**Plasmodium falciparum PF3D7_1102900 Plasmodium RESA N-terminal domain-containing protein**

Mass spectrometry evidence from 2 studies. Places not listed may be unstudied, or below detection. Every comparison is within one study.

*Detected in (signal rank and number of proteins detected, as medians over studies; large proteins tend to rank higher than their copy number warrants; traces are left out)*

- asexual blood stage (Plasmodium falciparum with Homo sapiens) | #3800 of 5900 (1 study)

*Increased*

- Plasmodium falciparum IGP2 gametocytes in cultured human red blood cells | DPL deletion vs wild type, day 12 | 2.4-fold (n=4)

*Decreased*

- Plasmodium falciparum IGP2 gametocytes in cultured human red blood cells | DPL deletion vs wild type, day 6 | 1.9-fold (n=4)